# OSBPL6 Oxysterol-binding protein-related protein 6 in Homo sapiens

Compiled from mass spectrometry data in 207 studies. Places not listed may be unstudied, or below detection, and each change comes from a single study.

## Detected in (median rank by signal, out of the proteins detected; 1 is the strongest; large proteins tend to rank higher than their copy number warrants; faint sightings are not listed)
- prefrontal cortex — rank 1900 of 8500 (1 study)
- urothelial cells (Homo sapiens with BK polyomavirus) — rank 1800 of 7500 (1 study)
- urothelial cells — rank 1800 of 7500 (1 study)
- D283 Med cells — rank 2100 of 9600 (1 study)
- white matter — rank 1800 of 6900 (1 study)
- glioblastoma tumor — rank 1400 of 3100 (1 study)
- hCMEC/D3 cells — rank 1500 of 3200 (1 study)
- iPSC-derived astrocytes (Homo sapiens with JC polyomavirus) — rank 2300 of 7600 (1 study)
- renal proximal tubular epithelial cells (Homo sapiens with BK polyomavirus) — rank 2300 of 7500 (1 study)
- renal proximal tubular epithelial cells — rank 2400 of 7500 (1 study)
- fibroblasts (Homo sapiens with Murine respirovirus) — rank 2400 of 7300 (1 study)
- fibroblasts — rank 2400 of 7300 (1 study)
- fibroblasts (Homo sapiens with human cytomegalovirus) — rank 2300 of 6600 (1 study)
- glioma stem cells — rank 2500 of 7000 (3 studies, 2400 to 6700)
- bronchoalveolar lavage fluid — rank 2200 of 4600 (1 study)
- iPSC-derived neural cells — rank 2900 of 8300 (1 study)
- LGG275 astrocytoma cells — rank 2300 of 5300 (1 study)
- BT-549 cells — rank 2800 of 7500 (1 study)
- GSC456 glioblastoma stem cells — rank 2700 of 7000 (1 study)
- granulosa cells — rank 2400 of 5200 (2 studies, 2200 to 2700)
- A673 cells — rank 2700 of 6300 (1 study)
- skeletal muscle — rank 2300 of 4400 (4 studies, 1100 to 3200)
- COR-L24 cells — rank 3300 of 8500 (1 study)
- HFFF2 cells (Homo sapiens with Human betaherpesvirus 5) — rank 3000 of 6800 (1 study)
- hepatocytes — rank 2300 of 4100 (1 study)
- cancer cell lines — rank 3100 of 7300 (1 study)
- cerebral cortex — rank 2800 of 5600 (1 study)
- KCNR cells — rank 3500 of 8700 (1 study)
- HFFF-TERT fibroblasts (Homo sapiens with Human betaherpesvirus 5) — rank 3400 of 7800 (1 study)
- NCI-H660 cells — rank 3700 of 9500 (1 study)
- differentiated neural progenitor cells — rank 3100 of 5900 (1 study)
- Ishikawa cells — rank 3300 of 6800 (1 study)
- HAP1 cells — rank 3500 of 7200 (7 studies, 1600 to 4700)
- mesenchymal stem cells — rank 3300 of 6300 (1 study)
- cortical organoids — rank 2900 of 4900 (3 studies, 2400 to 3100)
- UT-7 cells — rank 3200 of 5900 (1 study)
- K562 cells — rank 3700 of 7500 (11 studies, middle half 2700 to 3900)
- Flp-In 293 cells — rank 3700 of 7700 (1 study)
- BLM cells — rank 3800 of 7700 (1 study)
- iPSC-derived neurons — rank 3800 of 7600 (2 studies, 2900 to 4700)
- MDA-MB-468 cells — rank 4500 of 11000 (1 study)
- K029A cells — rank 3600 of 6600 (1 study)
- temporal cortex — rank 3200 of 5300 (1 study)
- Mast97 cells — rank 4100 of 8700 (1 study)
- JJN-3 cells — rank 4100 of 8400 (1 study)
- MDA-MB-231 cells — rank 4300 of 9300 (3 studies, 3500 to 6000)
- induced neurons — rank 3900 of 7600 (3 studies, 3000 to 4800)
- brain — rank 3400 of 5700 (2 studies, 3300 to 3500)
- iPSC-derived cortical neurons — rank 3300 of 5500 (2 studies, 3100 to 3600)
- NCI-H929 cells — rank 4200 of 8500 (1 study)
- N/TERT-1 keratinocytes — rank 3800 of 6900 (1 study)
- 1321N1 cells — rank 4800 of 11000 (1 study)
- SK-MEL-28 cells — rank 4800 of 11000 (1 study)
- midbrain organoids — rank 3700 of 6300 (1 study)
- SUM159PT cells — rank 3900 of 6800 (2 studies, 3800 to 3900)
- sperm — rank 3300 of 5000 (1 study)
- glioblastoma cells — rank 4000 of 7200 (3 studies, 1700 to 5200)
- Flp-In T-REx 293 cells — rank 4300 of 8300 (1 study)
- SK-MEL-147 cells — rank 4200 of 8000 (1 study)
- hTERT RPE-1 cells — rank 4200 of 7800 (2 studies, 3700 to 4700)
- HEL92.1.7 cells — rank 3600 of 5800 (1 study)
- MD55A3 cells — rank 4200 of 7700 (1 study)
- skin — rank 3500 of 5200 (1 study)
- HFFF2 cells — rank 4000 of 6700 (1 study)
- U-87 MG cells — rank 4300 of 7900 (2 studies, 4100 to 4600)
- Huh7 cells — rank 4600 of 9000 (2 studies, 4600 to 4700)
- A375 cells — rank 4400 of 8100 (3 studies, 2900 to 5000)
- HEK293T cells — rank 4300 of 7600 (13 studies, middle half 3900 to 4700)
- OVCAR-8 cells — rank 3800 of 6000 (1 study)
- HEK293 cells — rank 4400 of 7900 (16 studies, middle half 3500 to 5200)
- HFFF-TERT fibroblasts (Homo sapiens with human cytomegalovirus) — rank 3800 of 5800 (1 study)
- HCT116 cells — rank 4200 of 7200 (7 studies, 2800 to 5400)
- PC-3 cells — rank 4500 of 8300 (2 studies, 4300 to 4800)
- AC16 cells — rank 4000 of 6500 (2 studies)
- NALM-6 cells — rank 4500 of 8100 (1 study)
- MAST109 cells — rank 4700 of 8700 (1 study)
- iPSC-derived neuronal cells — rank 4400 of 7600 (1 study)
- BJ-5ta cells — rank 4100 of 6400 (1 study)
- KBM-7 cells — rank 4400 of 7500 (1 study)
- NB1 cells — rank 4700 of 8300 (2 studies, 3300 to 6000)
- LM2 cells — rank 4400 of 7400 (1 study)
- HEK293 Flp-In cells — rank 4700 of 8400 (1 study)
- iPSC-derived dopaminergic neurons — rank 4800 of 8800 (1 study)
- NCI-H1975 cells — rank 4600 of 7900 (1 study)
- iPSC-derived endothelial cells — rank 4300 of 6700 (1 study)
- cultured adipocytes — rank 4000 of 6000 (1 study)
- HT-1080 cells — rank 4800 of 8200 (1 study)
- RD cells — rank 4600 of 7700 (2 studies, 3500 to 5700)
- soleus muscle — rank 4000 of 5800 (1 study)
- LPS141 cells — rank 4800 of 8200 (1 study)
- A2780 cells — rank 4600 of 7600 (2 studies, 4000 to 5300)
- MCF10A cells — rank 4900 of 8300 (2 studies, 4600 to 5100)
- MEL202 R625G-DEG cells — rank 4800 of 7900 (1 study)
- QBI-293 cells — rank 4500 of 7000 (1 study)
- mesangial cells — rank 4500 of 6800 (1 study)
- osteosarcoma cells — rank 4600 of 7100 (1 study)
- T-REx-293 cells — rank 5200 of 8900 (1 study)
- cerebral organoids — rank 4600 of 6900 (2 studies, 4100 to 5000)
- Ewing sarcoma cells — rank 4700 of 7300 (1 study)
- NCI-H2030 cells — rank 4900 of 7900 (1 study)
- 1BR3-hTERT cells — rank 4800 of 7400 (1 study)
- U2OS cells — rank 4800 of 7400 (5 studies, 2800 to 6100)
- pancreatic neuroendocrine neoplasm — rank 4600 of 7000 (1 study)
- pancreatic cancer cells — rank 4700 of 7000 (2 studies, 4100 to 5200)
- bone marrow mesenchymal stem cells — rank 4700 of 7100 (1 study)
- TIG-3 cells — rank 4700 of 6700 (1 study)
- cultured breast cell line — rank 4800 of 6900 (1 study)
- SH-SY5Y cells — rank 5400 of 9000 (4 studies, 5000 to 6000)
- induced pluripotent stem cells — rank 4900 of 7300 (1 study)
- A549 cells — rank 5400 of 7900 (1 study)
- liver endothelial cells — rank 5500 of 8400 (1 study)
- SK-MEL-2 cells — rank 5400 of 8000 (1 study)
- LS180 cells — rank 6500 of 11000 (1 study)
- endothelial colony forming cells — rank 5700 of 8300 (1 study)
- embryoid bodies — rank 5900 of 9000 (1 study)
- aortic endothelial cells — rank 5800 of 8600 (1 study)
- HMC3 cells — rank 5700 of 8200 (1 study)
- SW480 cells — rank 5900 of 8800 (2 studies, 5700 to 6100)
- kidney tubular epithelial cells — rank 6100 of 9200 (1 study)
- Merkel cell carcinoma xenograft tumor (Homo sapiens with Mus musculus) — rank 7000 of 11000 (1 study)

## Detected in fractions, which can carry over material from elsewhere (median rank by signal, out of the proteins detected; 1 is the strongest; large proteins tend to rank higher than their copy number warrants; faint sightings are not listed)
- angular gyrus, sarkosyl-insoluble fraction — rank 1100 of 7500 (1 study)
- HEK293T cells, REEP5-positive ER membrane vesicles — rank 1000 of 3700 (1 study)

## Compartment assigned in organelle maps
- cytosol, including cytoskeleton — NCI-H322 cells
- cytosol — SGBS preadipocytes

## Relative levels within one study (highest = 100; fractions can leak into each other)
- HCC1143 cells 100, MDA-MB-157 cells 94, HCC1419 cells 59, BT-20 cells 49, down to MCF7 cells 26
- MDA-MB-453 cells 100, BT-549 cells 80, MDA-MB-231 cells 64, MDA-MB-468 cells 60, down to HCC1937 cells 36
- COR-L24 cells 100, KYSE-270 cells 6
- BLM cells 100, K562 cells 83, SK-MEL-147 cells 77, NCI-H1975 cells 64, down to SK-MEL-2 cells 40
- HEK293 cells 100, U2OS cells 78, K562 cells 47, GAMG cells 20, down to LNCaP cells 4
- fractions of HEK293T cells: REEP5-positive ER membrane vesicles 100, microsomes 25, whole 22

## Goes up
- adrenocortical tumour vs normal adrenal tissue [adrenal gland tissue from children]: 2x (n=32)
- cortical organoids (IDMA medium) vs undifferentiated iPSCs [10-week cortical organoids differentiated from human induced pluripotent stem cells vs human induced pluripotent stem cells (UCLiOO017-A-1 line)]: quantified only in IDMA organoid (n=3)
- cortical organoids (BrainPhys medium) vs undifferentiated iPSCs [10-week cortical organoids differentiated from human induced pluripotent stem cells vs human induced pluripotent stem cells (UCLiOO017-A-1 line)]: quantified only in BrainPhys organoid (n=3)
- embryoid bodies vs iPSCs [embryoid bodies differentiated from human hi12 iPSCs vs human hi12 induced pluripotent stem cells]: 2.7x (n=3)
- embryoid body differentiation vs undifferentiated stem cells [embryoid bodies differentiated from human H9 embryonic stem cells vs human H9 embryonic stem cells]: 1.5x (n=3)
- YRDC knockdown vs control knockdown, both in high threonine medium [human GSC456 glioblastoma stem cells]: 1.3x (n=4)
- ATPAF1, ATPAF2 and FMC1 triple knockout vs wild type [mitoplasts from human HEK293 cells]: 1.7x (n=2)
- 15 µM BI8626 (24 h) vs DMSO vehicle [human HEK293T cells]: quantified only in BI8626 (n=4)
- Ngn2-induced neurons (18 days) vs hiPSCs [human hiPSC-derived Ngn2-induced neurons vs human hiPSCs]: 9x (n=2)
- day 1 vs day 0 of neuronal differentiation [H9 human embryonic stem cells differentiating into induced neurons by NGN2 induction]: 1.6x (n=2)
- day 2 vs day 0 of neuronal differentiation [H9 human embryonic stem cells differentiating into induced neurons by NGN2 induction]: 2.4x (n=2)
- day 4 vs day 0 of neuronal differentiation [H9 human embryonic stem cells differentiating into induced neurons by NGN2 induction]: 2.2x (n=2)
- day 6 vs day 0 of neuronal differentiation [H9 human embryonic stem cells differentiating into induced neurons by NGN2 induction]: 2x (n=2); this study has 3 more such comparisons
- day 7 of neuronal induction vs undifferentiated iPSCs [human iPSC-derived cells carrying doxycycline-inducible NGN2, cultured feeder-free]: 2.7x (n=3)
- day 14 of neuronal induction vs undifferentiated iPSCs [human iPSC-derived cells carrying doxycycline-inducible NGN2, cultured feeder-free]: 3.5x (n=3)
- day 3 of neuronal differentiation vs undifferentiated iPSCs [human KOLF2.1J iPSCs differentiated into neurons in culture]: 2x (n=5)
- day 7 of neuronal differentiation vs undifferentiated iPSCs [human KOLF2.1J iPSCs differentiated into neurons in culture]: 1.8x (n=5)
- day 10 of neuronal differentiation vs undifferentiated iPSCs [human KOLF2.1J iPSCs differentiated into neurons in culture]: 3x (n=5)
- day 14 of neuronal differentiation vs undifferentiated iPSCs [human KOLF2.1J iPSCs differentiated into neurons in culture]: 4.9x (n=5); this study has 2 more such comparisons
- day 4 of differentiation vs day 0 iPSCs [human Ff-I01 iPSCs differentiated into hepatocyte-like cells in 2D culture]: 2.7x (n=2)
- day 13 of differentiation vs day 0 iPSCs [human Ff-I01 iPSCs differentiated into hepatocyte-like cells in 2D culture]: 2.1x (n=3)
- day 17 of differentiation vs day 0 iPSCs [human Ff-I01 iPSCs differentiated into hepatocyte-like cells in 2D culture]: 2x (n=2)
- day 21 of differentiation vs day 0 iPSCs [human Ff-I01 iPSCs differentiated into hepatocyte-like cells in 2D culture]: 4.5x (n=3)
- imatinib-resistant ImR vs parental K562, both drug-free [human K562 chronic myeloid leukemia cells and their imatinib-resistant derivative ImR]: 2.2x (n=4)
- 10-fold excess cysteine vs complete medium (24 h) [human K562 cells]: 2.3x (n=4)
- compound T (48 h) vs DMSO [human LNCaP cells]: 1.5x (n=3)
- large cell neuroendocrine carcinoma vs adenocarcinoma [early-stage non-small cell lung cancer tumours]: 1.4x (n=10)
- ALKAL2 (24 h) vs untreated [human NB1 neuroblastoma cells]: 2.1x (n=2)
- wheldone (1 µM, 24 h) vs DMSO [human OV231 ovarian cancer cells]: 1.8x (n=3)
- JWJ-01-306 (3 days) vs DMSO [human pancreatic ductal adenocarcinoma cells]: 1.5x (n=3)
- PC3 prostate cancer cells vs benign RWPE-1 cells, both in MEM [human PC3 prostate cancer cells vs human RWPE-1 benign prostate epithelial cells]: 2.4x (n=3)
- day 8 vs day 0 of neuronal induction, 3D culture [human ReNcell neural stem cells differentiated into neurons]: 1.5x (n=2)
- day 18 vs day 0 of neuronal induction, 3D culture [human ReNcell neural stem cells differentiated into neurons]: 1.6x (n=2)
- 10 µM TBBPA vs DMSO (8 days) [in vitro differentiated human SGBS adipocytes]: 2.4x (n=4)
- 10 µM TCBPA vs DMSO (8 days) [in vitro differentiated human SGBS adipocytes]: 1.9x (n=4)
- FT671 vs DMSO, undifferentiated [human SH-SY5Y neuroblastoma cells]: quantified only in Undiff FT671 (n=3)
- day 90 vs day 60 [intact dorsal forebrain-enriched telencephalic organoids grown from human H9 embryonic stem cells]: 1.6x (n=3)

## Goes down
- osteogenic induction for 14 days vs growth medium (day 0), mock control cells [human ASC/TERT1 adipose-derived mesenchymal stem cells carrying an empty vector]: 3.6x (n=3)
- osteogenic induction for 14 days vs growth medium (day 0), control shRNA cells [human ASC/TERT1 adipose-derived mesenchymal stem cells carrying a control shRNA vector]: 2.2x (n=3)
- c9+FTLD-TDP vs healthy control [brain tissue from human donors]: 2.8x (n=10)
- Torin vs DMSO [cultured human cells (FamB set)]: 1.3x (n=4)
- FBL knockdown vs scrambled control, 96 h [cultured human cells]: 1.4x (n=3)
- indisulam (24 h) vs DMSO [human HCT116 cells]: 1.8x (n=6)
- PSTK knockout vs wild type, both treated with BSO [human HT-1080 cells]: 1.8x (n=5)
- replicative senescent vs proliferative, both ATP-supplemented [NP-40-insoluble fraction of human IMR90 lung fibroblasts]: 1.7x (n=4)
- replicative senescent vs proliferative [NP-40-soluble fraction of human IMR90 lung fibroblasts]: 1.7x (n=4)
- Inflachromene (5 days) vs untreated [proliferative early-passage human IMR90 lung fibroblasts]: 1.5x (n=3)
- DMAG-17 (3 days) vs untreated [proliferative early-passage human IMR90 lung fibroblasts]: 1.9x (n=3)
- long-term estrogen-deprived (LTED) cells in their own estrogen-free medium vs parental cells in normal medium [human MCF7 breast cancer cells]: 2x (n=3)
- tamoxifen-resistant (TAMR) cells with 4-hydroxytamoxifen vs parental cells in normal medium [human MCF7 breast cancer cells]: quantified only in parental (n=3)
- long-term estrogen deprivation vs parental regular medium [human MCF7 breast cancer cells]: 2.3x (n=3)
- ALKAL2 with lorlatinib vs ALKAL2 alone, 24 h [human NB1 neuroblastoma cells]: 2.2x (n=2)
- STAU1 knockdown vs control [human RD embryonal rhabdomyosarcoma cells]: 2.6x (n=3)
- differentiation for 10 days vs undifferentiated, wild type [human SH-SY5Y neuroblastoma cells]: 1.8x (n=3)
- MPP8 knockout vs non-targeting control [human SK-N-BE2 neuroblastoma cells expressing Cas9]: quantified only in NTC control (n=3)
- SW620 vs SW480 cells [human SW620 colorectal adenocarcinoma cells vs human SW480 colorectal adenocarcinoma cells]: 2.7x (n=3)

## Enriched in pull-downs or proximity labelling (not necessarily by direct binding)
- PLK1-3HA pull-down vs control pull-down [anti-HA pull-downs from human cultured cells arrested in mitosis with nocodazole and treated with BI-2536]: 8.4x (n=6)
- PIH1D1 BioID vs EGFP BioID, with FBS [streptavidin pull-downs of BioID-labelled proteins from human Flp-In T-REx 293 cells]: quantified only in PIH1D1 FBS (n=3)
- FLAG-GABARAPL1 pull-down vs control [anti-FLAG pull-downs from human HEK293T cells]: quantified only in GABARAPL1 WT (n=2)
- PSMA4-BirA* pull-down vs BirA* alone [streptavidin pull-downs from human HEK293T (Flp-In T-REx 293) cells with tetracycline-induced expression of the biotin ligase BirA*, grown with biotin]: 3.1x (n=4)
- XO44 probe vs no probe [XO44 kinase-probe pull-downs from human HEK293T cells]: quantified only in probe only (n=2)
- TurboID-TMEM120A vs TurboID-NES [streptavidin pull-downs from ER membrane fractions of human HEK293T cells treated with oleic acid]: 5.4x (n=3)

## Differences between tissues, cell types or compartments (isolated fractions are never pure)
- CD44-negative GLAST-negative oligodendrocyte-like cells vs CD44-positive GLAST-positive astrocyte-like cells [sorted cells of the IDH1-mutant astrocytoma-derived line LGG275 after growth factor withdrawal]: 2x lower (n=3)

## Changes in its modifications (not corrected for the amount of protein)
- S190 phosphorylation (Q9BZF3): brigatinib (2.5 µM, 24 h) vs untreated [human OVCAR-8 ovarian cancer cells]: 1.6x lower (n=3)
- S190 phosphorylation (Q9BZF3): trametinib (1 µM, 2 h) vs DMSO [human WM239a melanoma cells stably expressing BRAF V600E]: 2.9x lower (n=4)
- S208 phosphorylation (Q9BZF3): 10% serum (10 min) vs untreated [human cardiac myocytes (HCM) in culture]: 22x higher (n=4)
- S44 phosphorylation (Q9BZF3): okadaic acid vs untreated [human retinal pigment epithelial cells]: 1.4x lower (n=3)
- S9 phosphorylation (Q9BZF3): cisplatin for 24 h vs untreated, V5-CT45 cells [human OVCAR5 ovarian cancer cells]: quantified only in CT45 untreated (n=4)
- S9 phosphorylation (Q9BZF3): copanlisib (24 h) vs vehicle control (24 h) [human pancreatic ductal adenocarcinoma cells]: 3.5x lower (n=3)
- S9 phosphorylation (Q9BZF3): copanlisib plus subasumstat (24 h) vs vehicle control (24 h) [human pancreatic ductal adenocarcinoma cells]: 3.3x lower (n=3)
- S9 phosphorylation (Q9BZF3): DYRK1A(WT)-SFB overexpression vs parental [human RPE-1 retinal pigment epithelial cells]: 2.5x lower (n=4)
- S9 phosphorylation (Q9BZF3): kinase-dead DYRK1A(K188R)-SFB vs wild-type DYRK1A-SFB overexpression [human RPE-1 retinal pigment epithelial cells]: 3.1x higher (n=4)
- S9 phosphorylation (Q9BZF3): 8 days vs 0 min of differentiation [human pluripotent stem cells differentiating into cerebral organoids]: 1.4x higher (n=4)
- S9 phosphorylation (Q9BZF3): LB-100 (4 µM, 12 h) vs untreated [human SW-480 colorectal adenocarcinoma cells]: 2.2x higher (n=4)
- T295 phosphorylation (Q9BZF3): 10% serum (10 min) vs untreated [human cardiac myocytes (HCM) in culture]: 5.3x higher (n=4)